== Sus scrofa LYPLA1 (Acyl-protein thioesterase 1) ==

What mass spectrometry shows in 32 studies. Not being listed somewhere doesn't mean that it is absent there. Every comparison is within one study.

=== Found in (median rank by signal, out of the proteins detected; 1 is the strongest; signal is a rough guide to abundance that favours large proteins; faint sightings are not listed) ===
* heart left ventricle | #370 of 2400 (2 studies, 290 to 440)
* heart | #400 of 2400 (1 study)
* liver | #600 of 3700 (2 studies, 600 to 620)
* sperm | #410 of 1700 (1 study)
* sperm | #410 of 1500 (2 studies, 230 to 600)
* skeletal muscle | #620 of 3000 (1 study)
* pancreas | #1100 of 6500 (2 studies, 980 to 1100)
* longissimus dorsi muscle | #950 of 5100 (1 study)
* lung | #950 of 4600 (1 study)
* fermented sausage (Sus scrofa with Lactococcus lactis) | #710 of 1900 (1 study)
* heart | #600 of 1400 (1 study)
* pancreatic ductal organoids | #1500 of 8300 (1 study)
* lung | #1200 of 4200 (2 studies)
* distal colon | #1000 of 3200 (1 study)
* oocytes | #770 of 1700 (1 study)
* IPEC-J2 cells (Sus scrofa with Salmonella enterica) | #860 of 2100 (1 study)
* lung lower lobe | #1100 of 3200 (1 study)
* peripheral blood mononuclear cells | #1000 of 2800 (1 study)
* IPEC-J2 cells | #880 of 2000 (1 study)
* lung upper lobe | #1100 of 2900 (1 study)
* kidney | #1200 of 3300 (1 study)
* cerebral cortex | #1400 of 4600 (1 study)
* airway leukocytes | #1100 of 2400 (1 study)
* vocal fold | #950 of 1600 (1 study)
* pituitary gland | #2000 of 6400 (1 study)
* caudate nucleus | #2300 of 5100 (1 study)
* endometrium | #2400 of 5100 (1 study)
* granulosa cells | #2300 of 4300 (1 study)
* anterior pituitary cells | #3500 of 6400 (1 study)

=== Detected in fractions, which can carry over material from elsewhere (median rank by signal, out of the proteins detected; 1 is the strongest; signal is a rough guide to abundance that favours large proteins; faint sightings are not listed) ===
* kidney, cytosol | #130 of 1600 (1 study)
* liver, cytosol | #290 of 1300 (1 study)

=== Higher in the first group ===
* longissimus dorsi muscle of large-body Lijiang pigs; 6 months vs 0 months old, large-body Lijiang pigs: 2x (n=3)

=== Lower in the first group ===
* jejunum of 7-day-old piglets; PEDV infection vs uninfected control: 1.7x (n=7)